## Caenorhabditis elegans snx-1 – PX domain-containing protein

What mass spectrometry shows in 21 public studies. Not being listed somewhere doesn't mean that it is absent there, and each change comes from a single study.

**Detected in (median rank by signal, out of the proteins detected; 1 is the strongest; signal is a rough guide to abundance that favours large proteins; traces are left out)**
* young adult  no. 1000 of 5200 (2 studies, 880 to 1200)
* whole organism  no. 1400 of 4500 (5 studies, 1300 to 1600)
* whole animal  no. 1500 of 4700 (4 studies, 1100 to 2000)
* intestine  no. 1000 of 2100 (1 study)
* dauer larva  no. 1400 of 3100 (1 study)
* whole body  no. 1900 of 5100 (5 studies, 1200 to 2500)
* embryo  no. 1200 of 1900 (1 study)
* larva  no. 1800 of 3300 (1 study)
* adult worm  no. 1400 of 2100 (1 study)

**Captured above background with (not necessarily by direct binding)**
* UFD-3 TurboID pull-down vs no TurboID control — streptavidin pull-downs from Caenorhabditis elegans worms — 5.6-fold (n=3)
* Sip1 pull-down vs pre-immune serum control, at 37 °C — antiserum co-immunoprecipitations from lysate of mixed-stage Caenorhabditis elegans worms — 4.1-fold (n=3)
* Hsp16.2 pull-down vs pre-immune serum control, at 37 °C — antiserum co-immunoprecipitations from lysate of mixed-stage Caenorhabditis elegans worms — 3.6-fold (n=3)

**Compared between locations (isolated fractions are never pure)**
* gonad vs intestine, single-worm tissue — Caenorhabditis elegans — 8.9-fold lower (n=6)
* gonad vs intestine, tissue pooled from five worms — Caenorhabditis elegans — 2.9-fold lower (n=4)